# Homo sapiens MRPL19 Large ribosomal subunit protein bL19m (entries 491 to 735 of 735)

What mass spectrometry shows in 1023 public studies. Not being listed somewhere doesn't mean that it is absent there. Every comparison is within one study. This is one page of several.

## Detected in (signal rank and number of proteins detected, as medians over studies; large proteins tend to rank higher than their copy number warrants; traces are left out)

HGEK-16 gingival keratinocytes (Homo sapiens with Aggregatibacter actinomycetemcomitans): #2100 of 3300 (1 study)
H460 cells: #2900 of 6500 (1 study)
HFF-1 cells (Homo sapiens with Human betaherpesvirus 5): #2600 of 5100 (1 study)
MFM223 and MDA-MB-231 cells: #3000 of 6900 (1 study)
left atrium: #2600 of 5300 (1 study)
MOLT-4 cells: #2700 of 5600 (2 studies, 2600 to 2800)
substantia nigra: #2600 of 5000 (2 studies, 2400 to 2800)
liver: #2500 of 4800 (12 studies, middle half 2100 to 3000)
urothelial tumoroids: #2300 of 3800 (1 study)
vertebra: #2800 of 5700 (1 study)
right atrial appendage: #2300 of 3900 (1 study)
BeWo b30 cells: #2300 of 4000 (1 study)
HBEC3-KT cells: #2500 of 4600 (1 study)
RERF-LC-KJ cells: #2100 of 3300 (1 study)
SCaBER cells: #2700 of 5400 (1 study)
SK-N-SH cells (Homo sapiens with West Nile virus): #2100 of 3200 (1 study)
hepatocyte spheroids: #2100 of 3400 (2 studies, 1800 to 2500)
SNU-423 cells: #3000 of 6600 (1 study)
dermal fibroblasts: #2900 of 6100 (4 studies, 2200 to 3900)
HGEK-16 gingival keratinocytes (Homo sapiens with Aggregatibacter aphrophilus): #2100 of 3300 (1 study)
brainstem organoids: #2000 of 3000 (1 study)
fibroblasts (Homo sapiens with Murine respirovirus): #3200 of 7300 (1 study)
mesangial cells: #3100 of 6800 (1 study)
liver spheroids: #2900 of 5900 (1 study)
lentoid bodies: #3600 of 8700 (1 study)
epidermal keratinocytes: #2200 of 3400 (2 studies, 2000 to 2400)
lung: #3300 of 7300 (4 studies, 2500 to 5300)
colon mucosa: #2700 of 4900 (1 study)
breast: #3100 of 6600 (2 studies, 2500 to 3700)
skull: #2500 of 4200 (2 studies, 2300 to 2800)
RCC4 cells: #3100 of 6300 (1 study)
bone marrow mesenchymal stromal cells: #2700 of 4800 (2 studies, 1900 to 3500)
BxPC-3 cells: #2300 of 3400 (2 studies, 2200 to 2300)
melanoma: #3300 of 7300 (3 studies, 2100 to 3500)
UPMM3 cells: #2200 of 3200 (1 study)
iPSC-derived cortical neurons: #2900 of 5500 (2 studies, 2800 to 3000)
cerebral cortex: #3100 of 6100 (2 studies, 2400 to 3800)
granulosa cells: #2600 of 4600 (2 studies, 1800 to 3400)
BJ-5ta cells: #3100 of 6400 (1 study)
Tig120 fibroblasts: #2300 of 3500 (1 study)
SKOV3-IP1 cells: #3100 of 6300 (1 study)
low-grade serous ovarian carcinoma cell lines: #2900 of 5500 (1 study)
tonsil: #2800 of 5000 (1 study)
monocyte-derived macrophages: #3000 of 5700 (6 studies, 2000 to 3400)
2102Ep cells: #2200 of 3200 (1 study)
patient-derived glioblastoma cells: #2500 of 4100 (1 study)
pancreatic tumor: #3600 of 8200 (2 studies, 2600 to 4600)
prostate cancer organoids: #3300 of 7100 (1 study)
memory T cells: #3000 of 5500 (1 study)
urothelial tumor cells: #2400 of 3700 (1 study)
K029A cells: #3300 of 6600 (1 study)
kidney organoids: #2600 of 4200 (1 study)
naive T cells: #3000 of 5400 (1 study)
bone marrow stromal stem cells: #2400 of 3700 (1 study)
peripheral blood mononuclear cells: #3200 of 6100 (4 studies, 1900 to 3900)
stem cell-derived islets: #2800 of 4700 (1 study)
cortical organoids: #3000 of 5400 (2 studies, 2800 to 3200)
craniopharyngioma: #2400 of 3600 (1 study)
SiHa cells (Homo sapiens with Human papillomavirus type 16): #2600 of 3900 (1 study)
iPSC-derived midbrain progenitor cells: #3300 of 6700 (1 study)
tumor: #3200 of 6200 (1 study)
451Lu cells: #2600 of 4000 (1 study)
aortic smooth muscle cells: #3000 of 5300 (1 study)
SEM cells: #3700 of 8100 (1 study)
white matter: #3400 of 6900 (1 study)
Huh7 xenograft tumor (Homo sapiens with Mus musculus): #2800 of 4400 (1 study)
hippocampal graft (Homo sapiens with Mus musculus): #3700 of 7600 (1 study)
CD34+ bone marrow cells: #2700 of 4100 (1 study)
NCI-H1568 cells: #3600 of 7200 (1 study)
temporal cortex: #3100 of 5300 (1 study)
synovial fibroblasts: #3300 of 6000 (1 study)
dentate gyrus: #3000 of 4900 (1 study)
coronary artery smooth muscle cells: #2700 of 3800 (1 study)
lung tumor: #3600 of 6800 (2 studies, 2900 to 4300)
renal proximal tubular epithelial cells: #3800 of 7500 (1 study)
pancreatic stellate cells: #2800 of 4200 (1 study)
dental pulp stem cells: #2900 of 4400 (1 study)
renal proximal tubular epithelial cells (Homo sapiens with BK polyomavirus): #3800 of 7500 (1 study)
hippocampus: #3100 of 5000 (2 studies, 2700 to 3500)
intestinal epithelial cell monolayers: #3300 of 5500 (1 study)
CA1 region of hippocampus: #3200 of 5300 (1 study)
primary hepatocytes: #3300 of 5400 (2 studies, 3200 to 3300)
BT40 cells: #3000 of 4600 (1 study)
HFFF-TERT fibroblasts (Homo sapiens with Human betaherpesvirus 5): #3700 of 7000 (2 studies, 3300 to 4200)
bronchial epithelial cells: #3100 of 4600 (2 studies, 2400 to 3700)
Flp-In T-REx 293 cells: #4100 of 8300 (1 study)
head and neck squamous cell carcinoma tumor: #4400 of 9200 (1 study)
urothelial cells (Homo sapiens with BK polyomavirus): #4100 of 7500 (1 study)
urothelial cells: #4100 of 7500 (1 study)
myotubes: #3300 of 4800 (1 study)
entorhinal cortex: #3300 of 4800 (1 study)
CD34+ hematopoietic stem/progenitor cells: #4200 of 7000 (1 study)
LM2 cells: #4400 of 7400 (1 study)
metastatic pancreatic ductal adenocarcinoma tumor: #4200 of 7000 (1 study)
HFFF-TERT fibroblasts (Homo sapiens with human cytomegalovirus): #3900 of 5800 (1 study)
midbrain organoids: #4300 of 6300 (1 study)
fibroblasts (Homo sapiens with human cytomegalovirus): #4500 of 6600 (1 study)
embryoid bodies: #4700 of 7200 (1 study)
articular chondrocytes: #4800 of 7200 (1 study)
mammary xenograft tumor (Homo sapiens with Mus musculus): #5500 of 8100 (1 study)

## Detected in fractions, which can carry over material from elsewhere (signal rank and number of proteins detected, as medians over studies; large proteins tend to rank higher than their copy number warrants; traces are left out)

HEK293T cells, mitoribosomes: #12 of 580 (1 study)
melanoma cells, 40S ribosomal subunits: #36 of 460 (1 study)
HEK293 cells, polysome fractions 9-10: #140 of 2900 (1 study)
Caco-2 cells, culture medium: #160 of 2000 (1 study)
HEK293 cells, polysome fractions 11-20: #230 of 2300 (1 study)
mammary epithelial cells, ribosomes: #150 of 880 (1 study)
HEK293F cells, microsomes: #350 of 3500 (1 study)
HCT116 cells, mitochondria: #330 of 2700 (1 study)
HEK293T cells, mitochondria: #340 of 2800 (3 studies, 170 to 400)
HCT116 cells, nucleus: #480 of 4700 (1 study)
K562 cells, mitochondria soluble fraction: #360 of 2200 (1 study)
HAP1 cells, mitochondria: #400 of 2700 (1 study)
IMR-90 cells, insoluble fraction: #730 of 7300 (1 study)
U2OS cells, mitochondrial membranes: #530 of 3600 (1 study)
HEK293 cells, mitochondria: #470 of 2900 (7 studies, 110 to 780)
PC-3 cells, membranes: #600 of 4600 (1 study)
MM.1S cells, cell surface: #490 of 2900 (1 study)
IMR-90 cells, soluble fraction: #810 of 7100 (1 study)
induced pluripotent stem cells, mitochondria-enriched membranes: #580 of 3300 (1 study)
U2OS cells, mitochondria: #540 of 2100 (1 study)
MOLM-13 cells, mitochondria: #560 of 2100 (1 study)
SH-SY5Y cells, mitochondria: #670 of 3000 (1 study)
SH-SY5Y cells, cell surface: #620 of 2300 (1 study)
K562 cells, mitochondria: #720 of 3100 (1 study)
U2OS cells, mitochondria-enriched membranes: #820 of 3900 (1 study)
MIA PaCa-2 cells, membranes: #670 of 2300 (1 study)
umbilical vein endothelial cells, mitochondria: #850 of 2900 (1 study)
engineered vascular tissue, ECM-enriched extract (guanidine): #1500 of 7800 (1 study)
BLaER1 cells, chromatin: #1300 of 4800 (1 study)
HEK293F cells, nucleus: #1500 of 5100 (1 study)
engineered vascular tissue, soluble extract: #2300 of 8100 (1 study)

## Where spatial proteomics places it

mitochondrion: U2OS cells, Flp-In 293 cells, MRC-5 cells, fibroblasts, HFFF2 cells, liver, HEK293 cells, SGBS adipocytes, THP-1 cells, iNeurons, iPSC-CMs, CFBE41o- cells, A549 cells

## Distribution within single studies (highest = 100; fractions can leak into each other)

RKO cells 100, HT-29 cells 51, induced pluripotent stem cells 48
EBV B lymphoblastoid cells cell surface 100, RS4;11 cells cell surface 93, BV-173 cells cell surface 57, REH cells cell surface 55, down to TOM-1 cells cell surface 22
HL-60 cells 100, PLB-985 cells 64, SIG-M5 cells 60, SD-1 cells 57, down to Kasumi-1 cells 22
KYSE-270 cells 100, SU.86.86 cells 98, TT cells 63, COR-L24 cells 30
CAL-33 cells 100, HEK293T cells 79, SK-N-AS cells 71, Jurkat cells 44
HepG2 cells 100, HuH-1 cells 67, HuH-6 cells 59, PLC/PRF/5 cells 53, down to Huh7 cells 33
HepG2 cells 100, HuH-1 cells 67, Huh-6 cells 59, PLC/PRF/5 cells 52, down to Huh7 cells 33
fractions of MDA-MB-231 cells: motile vesicles 100, blebbisomes 70, large extracellular vesicles 13, small extracellular vesicles 3

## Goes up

22Rv1 prostate cancer cells vs benign RWPE-1 cells, both in MEM, in human 22Rv1 prostate cancer cells vs human RWPE-1 benign prostate epithelial cells: 1.9× (n=3)
4 Gy ionizing radiation vs unirradiated, both PRDX6 knockdown, in human A549 lung carcinoma cells: 1.8× (n=3)
PRDX6 knockdown vs control siRNA, both with 4 Gy ionizing radiation, in human A549 lung carcinoma cells: 1.5× (n=3)
adipogenic differentiation (14 days) vs undifferentiated, in human bone marrow-derived mesenchymal stromal cells expanded in culture: 2.2× (n=5)
rosiglitazone vs solvent control, in adipocytes differentiated in culture from stromal vascular fraction cells of human subcutaneous adipose tissue: 2.2× (n=7)
BRG1 knockout after 8 months vs early time point, in human HCT116 colorectal cancer cells: 1.5× (n=2)
MFN2-FLAG re-expression vs MFN2 knockout, in human HEK293 cells: 1.6× (n=5)
narciclasine (24 h) vs DMSO, in human HMC3 microglial cells: 1.5× (n=3)
Torin2 (24 h) vs DMSO, in human HMC3 microglial cells: 1.5× (n=3)
day 60 vs day 5 of maturation, cTnC D65A mutant, in human iPSC-derived cardiomyocytes: 1.9× (n=3)
day 5 vs day 3 of doxycycline-induced NGN3 differentiation, in human NGN3-inducible iPSC-derived neurons (NGN3m line) differentiated in culture: 1.6× (n=3)
day 17 of differentiation vs day 0 iPSCs, in human Ff-I01 iPSCs differentiated into hepatocyte-like cells in 2D culture: 1.9× (n=2)
imatinib-resistant ImR vs parental K562, both drug-free, in human K562 chronic myeloid leukemia cells and their imatinib-resistant derivative ImR: 1.6× (n=4)
hepatocellular carcinoma tumor vs adjacent non-tumor tissue, in liver tissue from patients with hepatocellular carcinoma: 2.6× (n=124)
LNCaP prostate cancer cells vs benign RWPE-1 cells, both in MEM, in human LNCaP prostate cancer cells vs human RWPE-1 benign prostate epithelial cells: 2.1× (n=3)
E14 (1 µM, 18 h) vs DMSO, in human MM.1S multiple myeloma cells: 1.7× (n=4)
day 59 duct-like organoids vs day 13 pancreatic progenitors, in pancreatic cells differentiated in vitro from human embryonic stem cell line HUES8: 1.3× (n=3)
retinoic acid in 10% FBS for 6 days vs undifferentiated, in human SH-SY5Y neuroblastoma cells: 1.6× (n=3)
2 days after wounding vs 1 day after wounding, in full-thickness skin biopsies from leg wounds of healthy older adults: 1.5× (n=14)
FB23-2 (8 µM, 24 h) vs DMSO, in patient-derived SU-DIPGXIII diffuse midline glioma cells: quantified only in FB23-2 (n=3)
MVA infection (12 h) vs mock-infected (12 h), in PMA-differentiated human THP-1 macrophages: 1.7× (n=2)
MVA infection with cytosine arabinoside (12 h) vs mock-infected (12 h), in PMA-differentiated human THP-1 macrophages: 1.7× (n=2)

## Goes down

PeS-9 (4 µM, 48 h) vs DMSO vehicle, in human 22Rv1 prostate cancer cells: 2.2× (n=3)
TGS1 knockdown vs control shRNA, in human acute myeloid leukaemia cells: 1.5× (n=3)
LPS (24 h) vs untreated, in differentiated polarized monolayers of human ARPE-19 cells: 2.5× (n=3)
24 h after induction vs uninduced, both DMSO vehicle, in chromatin fraction of human BLaER1 cells: 1.6× (n=3)
BT-549 triple-negative breast cancer cells vs non-tumorigenic MCF-10A cells, in human BT-549 breast cancer cells vs human MCF-10A breast epithelial cells: 4.3× (n=9)
IMT1 (24 h) vs untreated, in cultured human cancer cells: 2.5× (n=5)
IMT1 (48 h) vs untreated, in cultured human cancer cells: 2.7× (n=5)
IMT1 (96 h) vs untreated, in cultured human cancer cells: 3.7× (n=5)
hESC-macrophage engraftment vs no macrophages, day 3, in engineered cardiac microtissues from human embryonic stem cell-derived cardiomyocytes and fibroblasts: 1.7× (n=7)
day 25 vs day 0 of differentiation, in human cerebral organoids derived from stem cells: 1.4× (n=4)
day 43 vs day 0 of differentiation, in human cerebral organoids derived from stem cells: 1.6× (n=4)
day 70 vs day 0 of differentiation, in human cerebral organoids derived from stem cells: 2× (n=4)
day 120 vs day 0 of differentiation, in human cerebral organoids derived from stem cells: 2.2× (n=4)
14 days of differentiation (PBS) vs undifferentiated, in human neural stem cells differentiated in culture for 14 days vs human neural stem cells in culture: 1.5× (n=3)
20 µM berberine vs DMSO control, in human DLD-1 colon cancer cells: 2.2× (n=3, technical repeats)
40 µM berberine vs DMSO control, in human DLD-1 colon cancer cells: 3.3× (n=3, technical repeats)
20 µM berberine vs DMSO control, in human HCT116 colon cancer cells: 5.3× (n=3, technical repeats)
40 µM berberine vs DMSO control, in human HCT116 colon cancer cells: 3.7× (n=3, technical repeats)
MRPS27 knockout vs wild type, in human HEK293 cells: 1.9× (n=4)
MRPS31 knockout vs wild type, in human HEK293 cells: 2× (n=4)
GTPBP8 knockout vs wild type, in mitochondria isolated from human HEK293 cells: 1.9× (n=3)
MFN2 knockout vs wild type, in human HEK293 cells: 1.6× (n=5)
COX6B1 knockout vs wild type, in human HEK293 cells: 2.5× (n=3)
ATP5F1B knockout vs wild type, in human HEK293 cells: 2.5× (n=3)
doxycycline-induced SPG7 E409Q vs uninduced (DMSO), in human HEK cells with inducible His-tagged SPG7: 1.9× (n=5)
chronic heat stress 39 °C for 4 days vs 37 °C, Hsp90α knockout, in human HEK293T cells: 1.8× (n=3)
chronic heat stress 39 °C for 4 days vs 37 °C, Hsp90β knockout, in human HEK293T cells: 1.6× (n=3)
HNF4A DNA-binding domain deletion vs wild type, at day 9, in hepatic progenitor cells (day 9 of differentiation) derived from human embryonic stem cells: 1.7× (n=4)
HNF4A DNA-binding domain deletion vs wild type, at day 16, in immature hepatocytes (day 16 of differentiation) derived from human embryonic stem cells: 1.7× (n=4)
elesclomol with CuCl2 vs vehicle (DMSO), in human HT-1080 fibrosarcoma cells: 1.3× (n=3)
hydrogen peroxide (2 h, lysed 24 h later) vs untreated, in proliferative early-passage human IMR90 lung fibroblasts: 2.2× (n=3)
induced hepatocytes vs iPSCs, both control, in induced hepatocytes differentiated from human iPSCs in culture vs human induced pluripotent stem cells: 1.6× (n=5)
day 8 vs day 0 of neuronal differentiation, in H9 human embryonic stem cells differentiating into induced neurons by NGN2 induction: 1.3× (n=2)
day 10 vs day 0 of neuronal differentiation, in H9 human embryonic stem cells differentiating into induced neurons by NGN2 induction: 1.4× (n=2)
day 12 vs day 0 of neuronal differentiation, in H9 human embryonic stem cells differentiating into induced neurons by NGN2 induction: 1.6× (n=2)
9 days of differentiation vs undifferentiated iPSCs, in human iPSC-derived NGN2-induced glial-free excitatory neurons (igNeurons) differentiated from iPSCs: 1.9× (n=3)
day 28 of neuronal differentiation vs undifferentiated iPSCs, in human KOLF2.1J iPSCs differentiated into neurons in culture: 2.1× (n=5)
apical-out suspension culture vs Matrigel culture, both in differentiation medium for 6 days, in human jejunal enteroids derived from adult stem cells: 1.9× (n=4)
MYLIP knockdown vs non-targeting control, in lysosomes isolated by Lyso-IP from human K562 CRISPRi cells (total lysosomal extract): 1.4× (n=3)
day 34 vs day 22 of differentiation, in kidney organoids differentiated from human induced pluripotent stem cells: 1.7× (n=3)
GC7 vs untreated, in human LNCaP prostate cancer cells: 4.2× (n=3)
day 15 of differentiation vs day 0, wild type, in human LUHMES cells differentiated towards neurons in culture: 1.9× (n=3)
CL1-5 cell line vs CL1-0 cell line, in membrane proteins from human lung adenocarcinoma cell lines: quantified only in CL1-0 (n=3)
TR-57 (150 nM, 48 h) vs DMSO vehicle, in human MDA-MB-231 triple-negative breast cancer cells: 3.6× (n=11)
MDA-MB-231 triple-negative breast cancer cells vs non-tumorigenic MCF-10A cells, in human MDA-MB-231 breast cancer cells vs human MCF-10A breast epithelial cells: 3.4× (n=9)
day 21 neural stem cells vs day 0 iPSCs, in 3D neural stem cell spheroids derived from human SBAD2 iPSCs by neural induction vs human SBAD2 induced pluripotent stem cells: 1.7× (n=5)
doxycycline-induced EWSR1-FLI1 knockdown vs untreated, in human RD-ES Ewing sarcoma cells with doxycycline-inducible EWSR1-FLI1 shRNA: 1.5× (n=3)
day 3 vs day 0 of neuronal induction, 2D culture, in human ReNcell neural stem cells differentiated into neurons: 1.5× (n=2)
day 8 vs day 0 of neuronal induction, 2D culture, in human ReNcell neural stem cells differentiated into neurons: 1.9× (n=2)
day 18 vs day 0 of neuronal induction, 2D culture, in human ReNcell neural stem cells differentiated into neurons: 1.8× (n=2)
10 µM TBBPA vs DMSO (8 days), in in vitro differentiated human SGBS adipocytes: 3.2× (n=4)
MZ1-resistant vs parental, in human SUM159 breast cancer cells: 2.6× (n=4)
DON vs untreated, in human U1 promonocytic cells latently infected with HIV-1: 1.4× (n=3)
DON plus prostratin vs untreated, in human U1 promonocytic cells latently infected with HIV-1: 1.4× (n=3)

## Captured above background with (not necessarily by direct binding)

mutant GFP-ELOF1 pull-down vs GFP alone, after UV, in GFP pull-downs from chromatin-enriched fractions of human cells: quantified only in ELOF1 mutant UV (n=4)
BirA*-ARGLU1 pull-down vs BirA* alone, both vehicle-treated, in BioID streptavidin pull-downs of BirA*-ARGLU1 from human Flp-In T-REx 293 cells vs streptavidin pull-downs of BirA* control from human Flp-In T-REx 293 cells: 26× (n=2)
hnRNP U immunoprecipitation vs control IgG, in immunoprecipitates from cytoplasmic extracts of human HCT116 cells: quantified only in hnRNP U IP (n=4)
PTBP1 decoy oligonucleotide pull-down vs scrambled oligonucleotide pull-down, in biotinylated RNA oligonucleotide pull-downs from nuclear extract of human HEK293 cells: 2.2× (n=3)
UV crosslinked vs non-crosslinked, in poly(A) RNA-bound proteins from mitochondria isolated from 4-thiouridine-labelled human HEK293e cells: quantified only in crosslinked (n=3)
GTPBP8-BirA* vs mitochondrial targeting sequence-BirA* control, in streptavidin pull-downs of biotinylated proteins from mitochondria of human HEK293 Flp-In T-REx cells expressing BirA* fusions: 4.3× (n=3)
MTS-APEX2 labelling pull-down vs negative control, in streptavidin pull-downs of biotin-labelled proteins from human HEK293 cells expressing mitochondrial matrix-targeted APEX2: quantified only in MTS-APEX2 (n=3)
NDUFAB1-FLAG pull-down vs wild-type control pull-down, in anti-FLAG pull-downs from human HEK293T cells: 5.5× (n=3)
GTPBP5::FLAG pull-down vs control HEK293T FLAG pull-down, in anti-FLAG pull-downs from mitochondria of human HEK293T Flp-In T-REx cells: 14× (n=2)
H1.2 pull-down vs empty beads, in Strep-Tactin pull-downs from human HEK293T cell lysate: 94× (n=3)
H1.2 pull-down vs beads only, in Strep-tag pull-downs from human HEK293T cell lysate with recombinant H1.2 bait vs Strep-tag pull-downs from human HEK293T cell lysate with no bait protein: 240× (n=3)
Flag-YTHDC1 pull-down vs empty vector pull-down, in anti-FLAG pull-downs from human HEK293T cells: 7× (n=3)
HA-tagged IGF2BP2 pull-down vs empty-vector control pull-down, mock-infected, in anti-HA pull-downs from human Huh7.5 hepatoma cells: quantified only in IGF2BP2 mock (n=5)
HA-tagged IGF2BP2 pull-down vs empty-vector control pull-down, Zika virus-infected, in anti-HA pull-downs from human Huh7.5 hepatoma cells: quantified only in IGF2BP2 ZIKV (n=5)

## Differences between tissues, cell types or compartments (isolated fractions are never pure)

immune-enriched vs tumor-enriched cellular neighborhood, in archival FFPE triple-negative breast cancer tissue, laser-microdissected cellular neighborhoods: 1.7× lower (n=4)
membrane/organelle fraction vs cytosol, resting cells, in Homo sapiens CD4+ T cells: 5.1× higher (n=3)
foreskin fibroblasts vs H9 embryonic stem cells, in Homo sapiens: 1.4× lower (n=3)
foreskin fibroblasts vs HS980 embryonic stem cells, in Homo sapiens: 1.4× lower (n=3)
nuclear vs cytoplasmic fraction, mock-infected, in Homo sapiens foreskin fibroblasts: 2.9× lower (n=3)
HCT116 vs HCT15 cells, both with BSA vehicle, in Homo sapiens: 1.6× higher (n=6)
microsomes vs cell lysate, in human HEK293T cells expressing cleavable epitope-tagged REEP5: 1.4× lower (n=3)
microsomes vs cell lysate, in human HEK293T cells expressing cleavable epitope-tagged SEC61b: 2× lower (n=3)
HepG2 cells vs PH5CH hepatocytes, in Homo sapiens: 2.6× higher (n=3)
neurites vs somata, wild-type ZNF804A, in Homo sapiens iPSC-derived cortical neurons: 1.6× lower (n=5)
MoVes vs small EVs, in extracellular vesicles from human MDA-MB-231 breast cancer cells: 36× higher (n=3)
RKO cells vs iPSCs, in Homo sapiens: 2× higher (n=3)
SCC-25 cells vs HSC-6 cells, in Homo sapiens: 1.6× lower (n=3)

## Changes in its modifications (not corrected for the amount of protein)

S77 phosphorylation (P49406): vvDD-IL2 vaccinia virus infection vs mock, in human PANC-1 pancreatic carcinoma cells: 1.8× lower (n=4)
Y273 phosphotyrosine (P49406): CRP-XL (10 µg/ml, 5 min) vs resting, in washed blood platelets from healthy adult volunteers: 2.1× lower (n=5)